**Dop1b, Protein DOP1B, Mus musculus**

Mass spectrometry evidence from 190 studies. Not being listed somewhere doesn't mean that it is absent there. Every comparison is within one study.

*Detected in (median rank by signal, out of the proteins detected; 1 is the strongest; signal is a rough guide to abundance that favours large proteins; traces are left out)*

* back skin: #810 of 3600 (1 study)
* MII oocytes: #1100 of 5200 (3 studies, 930 to 1200)
* germinal vesicle oocytes: #930 of 3800 (2 studies, 920 to 940)
* late 1-cell embryo: #1100 of 5200 (2 studies, 1100 to 1200)
* late 2-cell embryo: #1200 of 5200 (2 studies)
* gastric epithelial cells: #1200 of 4400 (1 study)
* 4-cell embryo: #1200 of 3600 (2 studies)
* oocytes: #1100 of 2800 (6 studies, 810 to 2100)
* colon epithelial cells: #1700 of 6800 (3 studies, 1100 to 2800)
* lacrimal gland: #800 of 1500 (1 study)
* 2-cell embryo: #1000 of 2200 (1 study)
* full-grown oocytes: #1200 of 3200 (2 studies, 1100 to 1400)
* 1-cell embryo: #1100 of 2500 (1 study)
* 8-cell embryo: #1400 of 3900 (2 studies)
* sublingual gland: #1500 of 3900 (1 study)
* alveolar macrophages: #1500 of 4000 (1 study)
* saliva: #1200 of 2200 (1 study)
* mini-oocytes: #2000 of 6000 (1 study)
* distal colon: #2000 of 6000 (1 study)
* kidney glomerulus: #2600 of 8800 (1 study)
* proximal colon: #2200 of 5900 (1 study)
* reticulocytes: #1300 of 2000 (1 study)
* cortical astrocytes: #2300 of 6500 (1 study)
* submandibular gland: #1800 of 3900 (1 study)
* ileum: #2400 of 6100 (1 study)
* NSC-34 cells: #2400 of 6300 (1 study)
* bone marrow: #2700 of 7600 (2 studies, 2500 to 2900)
* Th2 cells: #2700 of 7200 (1 study)
* cerebral cortex: #2600 of 6600 (3 studies, 1900 to 4100)
* preosteoclasts: #2400 of 5600 (1 study)
* lung neutrophils: #2100 of 4200 (1 study)
* large intestine: #2800 of 7300 (1 study)
* striatum: #2700 of 6600 (2 studies, 2600 to 2900)
* N9 microglia: #2700 of 6300 (1 study)
* cortical GFP-negative cells: #2300 of 4700 (1 study)
* lung: #2800 of 6600 (11 studies, middle half 2600 to 3400)
* naive CD4+ T cells: #2200 of 4200 (2 studies, 2200 to 2300)
* primary neurons: #3400 of 9200 (1 study)
* pancreatic islets: #3000 of 7200 (4 studies, 2500 to 3600)
* glomeruli: #3600 of 9700 (1 study)
* Hoxb8-derived macrophages: #2400 of 4300 (1 study)
* cortical neurons: #2900 of 6500 (4 studies, 1700 to 3200)
* bone marrow neutrophils: #2400 of 4200 (1 study)
* alveolar type 2 cells: #2300 of 3700 (1 study)
* blood myeloid cells: #2900 of 6000 (1 study)
* stomach: #3400 of 7700 (3 studies, 1900 to 4500)
* sciatic nerve: #3200 of 6700 (4 studies, 380 to 4700)
* subcutaneous white adipose tissue: #3300 of 7100 (2 studies)
* gonadal adipose tissue: #3200 of 6400 (1 study)
* B cells: #3200 of 6800 (2 studies, 2600 to 3900)
* iKras PDAC cells: #2800 of 5100 (1 study)
* gonadal white adipocytes: #3500 of 7600 (1 study)
* colon epithelium (Mus musculus with Citrobacter rodentium): #3200 of 6300 (1 study)
* liver: #3100 of 5900 (33 studies, middle half 2600 to 3400)
* dorsal root ganglion: #3600 of 7900 (3 studies, 1600 to 3700)
* visceral adipose tissue: #3800 of 8700 (1 study)
* small intestine: #3400 of 6900 (1 study)
* hippocampus: #3300 of 6300 (10 studies, middle half 1600 to 3700)
* brain: #3700 of 7600 (9 studies, middle half 3400 to 4300)
* cortex: #3400 of 6700 (1 study)
* pancreatic cancer cells: #3600 of 7100 (1 study)
* cortical neurons (Mus musculus with West Nile virus): #2900 of 4800 (1 study)
* brown adipose tissue: #3600 of 6600 (2 studies, 2700 to 4400)
* spinal cord macrophages: #4100 of 8400 (1 study)
* subcutaneous adipose tissue: #4200 of 8700 (1 study)
* spleen: #4100 of 8500 (4 studies, 2600 to 5100)
* sperm: #2900 of 4200 (1 study)
* CD8+ T cells: #3700 of 6800 (3 studies, 1600 to 4700)
* intestinal epithelial cells: #3900 of 7300 (1 study)
* small intestine epithelium: #3200 of 4900 (1 study)
* paw skin: #3900 of 6900 (2 studies, 3600 to 4100)
* ovary: #4100 of 7900 (1 study)
* hepatocytes: #4100 of 7700 (2 studies, 3100 to 5100)
* prefrontal cortex: #3700 of 6300 (2 studies, 3300 to 4100)
* embryonic fibroblasts: #4000 of 7200 (4 studies, 190 to 5800)
* intestine: #4100 of 7600 (3 studies, 3000 to 4700)
* hippocampal neurons: #4200 of 8000 (1 study)
* embryo head: #4100 of 7400 (1 study)
* brain endothelial cells: #4000 of 7200 (1 study)
* kidney: #4600 of 9200 (2 studies, 4300 to 4900)
* round spermatids: #4000 of 7000 (1 study)
* spermatogonia: #4100 of 7300 (1 study)
* liver sinusoidal endothelial cells: #3900 of 6500 (1 study)
* bone marrow-derived macrophages: #3900 of 6400 (4 studies, 2300 to 4200)
* lymph node T cells: #4000 of 7000 (1 study)
* podocytes: #4300 of 7400 (1 study)
* colon: #4500 of 8200 (4 studies, 750 to 6900)
* diaphragm: #4000 of 6100 (1 study)
* microglia: #4000 of 6000 (3 studies, 2900 to 4600)
* thalamus: #4800 of 8800 (1 study)
* cultured microglia: #4300 of 7000 (1 study)
* γδT17 cells: #4100 of 6100 (1 study)
* embryonic stem cells: #4600 of 7200 (2 studies, 4400 to 4800)
* testis: #5000 of 8400 (3 studies, 4300 to 5100)
* spermatocytes: #4600 of 7000 (1 study)
* CD4+ T cells: #4700 of 7100 (3 studies, 3500 to 5500)
* thymus: #5100 of 8000 (1 study)
* spinal cord: #4800 of 6900 (1 study)
* fibroblasts: #5200 of 7900 (1 study)
* thoracic aorta: #5200 of 7900 (1 study)
* MIN6 cells: #5500 of 8300 (1 study)

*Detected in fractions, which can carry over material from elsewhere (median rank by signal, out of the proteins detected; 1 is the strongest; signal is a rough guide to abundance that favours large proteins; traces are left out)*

* pancreatic cancer cells, culture medium: #670 of 2800 (1 study)
* dermal microvascular endothelial cells, extracellular vesicles: #760 of 3300 (1 study)

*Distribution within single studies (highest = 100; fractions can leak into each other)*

* germinal vesicle oocytes 100, metaphase II oocytes 50, 1-cell embryo 42, 2-cell embryo 24, down to 8-cell embryo 11
* MII oocytes 100, late 1-cell embryo 98, late 2-cell embryo 89, 4-cell embryo 87, down to blastocyst 20
* liver 100, brain 76, kidney 56
* stomach 100, lung 85, liver 79, bone marrow 66, down to small intestine 40
* sciatic nerve 100, dorsal root ganglion 55, paw skin 50, dorsal spinal cord 29
* fractions of 4T1 cells: 2800 g pellet 100, small extracellular vesicles 65, large extracellular vesicles 58, blebbisomes 20, down to motile vesicles 19

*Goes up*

* primary B cells from mouse lymph nodes, activated in culture; rapamycin vs no rapamycin, both with anti-IgM + anti-CD40 + IL-4: 5.2x (n=3)
* cultured Kras-driven mouse cancer cells (PMXS vector control line); 24 h starvation vs untreated: 1.4x (n=3)
* primary CD4+ T cells from mice transduced with a Foxk1 vector vs primary CD4+ T cells from mice transduced with an empty vector; FOXK1 overexpression vs empty vector, both activated with CD3/CD28 for 48 h: 1.6x (n=4)
* mouse EPP2 pancreatic cancer cells with doxycycline-induced Cas9; 50 nM rapamycin (40 h) vs DMSO in Ctu1 knockout cells: 2.1x (n=5)
* mouse EPP2 pancreatic cancer cells with doxycycline-induced Cas9; 50 nM rapamycin (40 h) vs DMSO in Elp3 knockout cells: 2.4x (n=5)
* medium conditioned for 24 h by gonadal white adipose tissue adipocytes from high-fat-diet-fed mice; medium from Atg7 knockout adipocytes vs medium from wild type adipocytes, both on high-fat diet: 1.7x (n=4)
* mini-gut organoids grown from mouse Lgr5+ intestinal stem cells in Matrigel; differentiated enterocyte-like state (Wnt inhibition with IWP-2) vs crypt-like state (Wnt stimulation with CHIR99021): 8.9x (n=3)
* mini-gut organoids grown in Matrigel from mouse Lgr5+ intestinal stem cells; differentiated (Wnt inhibition, IWP-2) vs crypt-like (Wnt stimulation, CHIR99021): 9.4x (n=3)
* livers of adult female mice after 24 h fasting; hepatocyte Tsc1 knockout with RagA GTP vs wild type: 1.4x (n=4)
* liver of mice; high-fat diet vs low-fat diet: 1.9x (n=5)
* mouse MH22a hepatoma cells; tirapazamine-resistant subline (kept in 5 µM tirapazamine) vs parental line: 1.7x (n=3)
* neocortex lysate of CD-1 mice; E15.5 vs E14: 2.1x (n=3)
* oocytes isolated from mouse ovaries; postnatal day 5 vs day 2: 1.8x (n=6)

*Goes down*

* primary B cells from mouse lymph nodes; activated vs naive: 3.8x (n=3)
* CD19+ B cells sorted from lymph nodes of adult C57BL/6 mice; LPS and IL-4 (24 h) vs naive: 2.2x (n=3)
* B cells purified from lymph nodes of adult C57BL/6 mice; anti-CD40 (40 h) vs naive: 2.3x (n=3)
* B cells purified from lymph nodes of adult C57BL/6 mice; anti-CD40 + IL-4 (40 h) vs naive: 2.4x (n=3)
* B cells purified from lymph nodes of adult C57BL/6 mice; anti-IgM (40 h) vs naive: 3.5x (n=3)
* B cells purified from lymph nodes of adult C57BL/6 mice; anti-IgM + anti-CD40 (40 h) vs naive: 3.7x (n=3)
* B cells purified from lymph nodes of adult C57BL/6 mice; anti-IgM + anti-CD40 + IL-4 (40 h) vs naive: 2.5x (n=3)
* blastocysts from C57BL/6J female x PWK/PhJ male mice, cultured in vitro from 8-cell embryos vs full-grown oocytes of C57BL/6J female mice; blastocyst vs full-grown oocyte: quantified only in Full-grown oocyte (n=2)
* bone marrow-derived macrophages from mice; LPS (24 h) vs untreated, wild type: 2.8x (n=3)
* brain of C57BL/6J mice; 4 weeks vs 1 week of age: 2x (n=9)
* CD8+ T cells from wild-type mice; CD3/CD28 stimulation for 48 h vs not stimulated, Foxk1 knockout: 2.2x (n=4)
* EpCAM+ colonic epithelial cells sorted from distal colon of C57BL/6 mice; wild-type C. rodentium-attached cells (6 dpi) vs uninfected: 1.5x (n=3)
* EpCAM+ colonic epithelial cells sorted from distal colon of C57BL/6 mice; CRM12 C. rodentium-attached cells (6 dpi) vs uninfected: 1.6x (n=3)
* mouse cytotoxic T lymphocytes (CD8+ effector T cells) expanded in culture; anti-CD3 restimulation (4.5 h) vs IL-2 maintained unstimulated, both untreated: 1.6x (n=4)
* mouse embryonic fibroblasts and early iPSC colonies during reprogramming with Yamanaka factors; CYLD-deficient vs wild-type, day 4 of reprogramming: 4.5x (n=3)
* intestinal epithelial cells isolated from the colon of mice; wild-type Citrobacter rodentium infection vs uninfected: 1.5x (n=2)
* liver of mice; CDAHFD vs regular chow: 2.8x (n=6)
* liver of mice; liver-specific Lonp1 knockout vs wild type: 2.2x (n=3)
* oocyte-like cells (mini-oocytes) induced in culture from mouse embryonic stem cells vs fully grown oocytes collected from ovaries of mice; 4F mini-oocytes (day 21) vs in vivo fully grown oocytes: 1.5x (n=3)
* oocyte-like cells (mini-oocytes) induced in culture from mouse embryonic stem cells vs fully grown oocytes collected from ovaries of mice; 8F mini-oocytes (day 21) vs in vivo fully grown oocytes: 1.7x (n=3)

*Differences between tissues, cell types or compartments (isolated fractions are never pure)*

* Mus musculus; GFP-positive interneurons vs GFP-negative cells, both sham: 1.7x higher (n=6)
* Mus musculus; dorsal spinal cord vs dorsal root ganglia: 1.9x lower (n=6)
* Mus musculus; kidney vs brain: 1.4x lower (n=2)
* Mus musculus; liver vs brain: 1.3x higher (n=2)

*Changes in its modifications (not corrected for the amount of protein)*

* S1167 phosphorylation (Q3UHQ6): 3T3-L1 adipocytes differentiated in culture from fibroblasts; BCNU and auranofin (2 h) vs untreated, both stimulated with insulin: 2.2x lower (n=4)
* S1167 phosphorylation (Q3UHQ6): 3T3-L1 adipocytes differentiated in culture from fibroblasts; insulin stimulation vs no insulin, both untreated: 2.4x higher (n=4)
* S1167 phosphorylation (Q3UHQ6): mouse 3T3-L1 adipocytes differentiated in culture; insulin (100 nM, 10 min) vs no insulin, in control cells: 2.1x higher (n=6)
* S1167 phosphorylation (Q3UHQ6): mouse 3T3-L1 adipocytes differentiated in culture; insulin (100 nM, 10 min) vs no insulin, in dexamethasone-treated cells: 2.8x higher (n=4)
* S1167 phosphorylation (Q3UHQ6): mouse 3T3-L1 adipocytes differentiated in culture; insulin (100 nM, 10 min) vs no insulin, in TNF-treated cells: 2.8x higher (n=4)
* S1167 phosphorylation (Q3UHQ6): mouse 3T3-L1 adipocytes differentiated in culture; insulin (100 nM, 10 min) vs no insulin, in MPQ-treated cells: 2.5x higher (n=4); this study has 3 more such comparisons
* S1167 phosphorylation (Q3UHQ6): mouse NMuMG mammary epithelial cells stably expressing the indicated construct; Fgfr2 lacking exon 18 overexpression vs GFP: 2.1x lower (n=4)
* S1167 phosphorylation (Q3UHQ6): mouse NMuMG mammary epithelial cells stably expressing the indicated construct; Fgfr2 lacking exon 18 vs full-length Fgfr2: 1.8x lower (n=4)
* S1175 phosphorylation (Q3UHQ6): mouse NMuMG mammary epithelial cells stably expressing the indicated construct; Fgfr2 lacking exon 18 overexpression vs GFP: quantified only in GFP control (n=4)
* S1191 and/or S1192 phosphorylation (Q3UHQ6): mouse Ba/F3 pro-B cells expressing JAK2 V617F; Ybx1 shRNA knockdown vs non-targeting shRNA: 2.5x higher (n=4)
* S597 phosphorylation (Q3UHQ6): cortex of 4-6 week-old mice; TrkC D240A;D242A knock-in vs wild type: 1.4x lower (n=4)
* S597 phosphorylation (Q3UHQ6): liver of mice; long-acting glucagon analogue vs vehicle, chow diet: 3.1x higher (n=4)
* S678 phosphorylation (Q3UHQ6): isolated pancreatic islets of mice; norepinephrine (30 min) vs untreated: 1.5x lower (n=3)
* S679 phosphorylation (Q3UHQ6): liver of mice; long-acting glucagon analogue vs vehicle, chow diet: 3.8x higher (n=4)
* S679 phosphorylation (Q3UHQ6): mouse NMuMG mammary epithelial cells stably expressing the indicated construct; Fgfr2 lacking exon 18 overexpression vs GFP: quantified only in GFP control (n=4)
* S679 phosphorylation (Q3UHQ6): isolated pancreatic islets of mice; norepinephrine (30 min) vs untreated: 1.7x lower (n=3)
* S719 phosphorylation (Q3UHQ6): mouse Ba/F3 pro-B cells expressing JAK2; EPO vs untreated, wild-type JAK2: quantified only in WT untreated (n=4)
* S719 phosphorylation (Q3UHQ6): mouse Ba/F3 pro-B cells expressing JAK2 V617F; Ybx1 shRNA knockdown vs non-targeting shRNA: 2.2x lower (n=4)
* S719 phosphorylation (Q3UHQ6): cortex of 4-6 week-old mice; TrkC D240A;D242A knock-in vs wild type: 1.4x lower (n=4)
* S719 phosphorylation (Q3UHQ6): mouse NMuMG mammary epithelial cells stably expressing the indicated construct; Fgfr2 lacking exon 18 vs full-length Fgfr2: 1.5x lower (n=4)
* S719 phosphorylation (Q3UHQ6): mouse NMuMG mammary epithelial cells stably expressing the indicated construct; Fgfr2 lacking exon 18 fused to Bicc1 vs full-length Fgfr2 fused to Bicc1: 1.8x lower (n=3)